## deoD (Purine nucleoside phosphorylase DeoD-type) in Escherichia coli

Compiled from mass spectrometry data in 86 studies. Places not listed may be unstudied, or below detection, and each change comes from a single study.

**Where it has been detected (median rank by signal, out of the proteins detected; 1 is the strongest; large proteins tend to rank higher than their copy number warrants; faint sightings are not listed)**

• cultured cells (Escherichia coli with Escherichia virus T7); rank 120 of 2700 (1 study)
• cultured cells (Escherichia coli with Escherichia phage hildybeyeler); rank 110 of 2400 (1 study)
• adhered cells; rank 97 of 1000 (1 study)
• cultured cells (Escherichia coli with Eggerthella lenta); rank 110 of 1300 (1 study)
• biofilm; rank 170 of 2100 (2 studies, 99 to 240)
• cultured cells; rank 150 of 1600 (70 studies, middle half 99 to 250)
• cultured cells (Escherichia coli with Piromyces finnis); rank 160 of 1600 (1 study)
• SNU-C5 cells (Homo sapiens with Escherichia coli); rank 3500 of 9100 (1 study)

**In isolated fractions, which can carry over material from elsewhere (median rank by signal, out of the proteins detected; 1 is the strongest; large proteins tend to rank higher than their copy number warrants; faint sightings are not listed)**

• cultured cells, cell surface; rank 45 of 700 (1 study)
• cultured cells, soluble high molecular weight fraction; rank 93 of 1800 (1 study)
• cultured cells, 30S ribosomal particles; rank 94 of 1000 (1 study)
• cultured cells, 20S particles; rank 100 of 1100 (1 study)
• cultured cells, soluble fraction; rank 160 of 2100 (1 study)
• cultured cells, 40S particles; rank 160 of 1000 (1 study)
• culture medium (Escherichia phage lambda with Escherichia coli); rank 250 of 1500 (1 study)
• cultured cells, insoluble fraction; rank 270 of 1500 (4 studies, 120 to 470)
• cultured cells, inclusion bodies; rank 280 of 1100 (1 study)
• cultured cells, 50S ribosomal particles; rank 250 of 860 (1 study)

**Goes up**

• hfq deletion vs wild type [Escherichia coli K-12 MG1655 cells grown in Gutnick minimal medium and nitrogen-starved for 24 h]: 1.3× (n=3)
• 2,2'-dipyridyl (iron chelation) vs no chelator, in tusA deletion [Escherichia coli BW25113 cells grown anaerobically in LB with nitrate]: 1.8× (n=3)
• 0.95 mM glyphosate added at 4 h (acute) vs vehicle control [Escherichia coli K-12 MG1655 cultures in minimal medium]: 3.3× (n=3)
• glucose plus casamino acids vs glucose only, strain LY177 [Escherichia coli cells grown in M9 minimal medium]: 1.5× (n=3)
• EPEC-0 infection (2 h) vs uninfected [human SNU-C5 colorectal cancer cells]: 12× (n=2)
• EPEC-1 infection (2 h) vs uninfected [human SNU-C5 colorectal cancer cells]: 65× (n=2)
• EPEC-2 infection (2 h) vs uninfected [human SNU-C5 colorectal cancer cells]: 51× (n=2)
• EPEC-1 TirAA infection (2 h) vs uninfected [human SNU-C5 colorectal cancer cells]: 79× (n=2)

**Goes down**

• L31 deletion vs wild type [Escherichia coli K-12 MG1655 cells]: 1.5× (n=3)
• pta mutant vs wild type [Escherichia coli cells]: 1.6× (n=3)
• 90 min outgrowth vs stationary phase (0 min) [Escherichia coli K-12 cells growing in LB]: 1.8× (n=2)
• miaA deletion vs wild type [extraintestinal pathogenic Escherichia coli strain UTI89 grown in LB to mid-log phase]: 1.6× (n=3)
• sdsR deletion vs wild type [Escherichia coli K-12 MG1655 cells grown in Gutnick minimal medium and nitrogen-starved for 24 h]: 1.7× (n=3)

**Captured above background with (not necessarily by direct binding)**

• Ap3A photoaffinity probe with UV vs beads only [streptavidin pull-downs from wild-type Escherichia coli cell lysate]: 13× (n=3)
• Ap3A photoaffinity probe vs control compound con-1 [streptavidin pull-downs from wild-type Escherichia coli cell lysate]: 13× (n=3)
• Ap4A photoaffinity probe with UV vs beads only [streptavidin pull-downs from wild-type Escherichia coli cell lysate]: 16× (n=3)
• Ap4A photoaffinity probe vs control compound con-1 [streptavidin pull-downs from wild-type Escherichia coli cell lysate]: 15× (n=3)
• phosphohistidine analog probe pull-down vs methyl control probe pull-down [photoaffinity probe streptavidin pull-downs from Escherichia coli K-12 lysate]: 7.2× (n=3)

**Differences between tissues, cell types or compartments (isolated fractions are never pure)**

• outer membrane vesicles vs parent whole bacteria [Escherichia coli cultured cells]: 59× lower (n=3)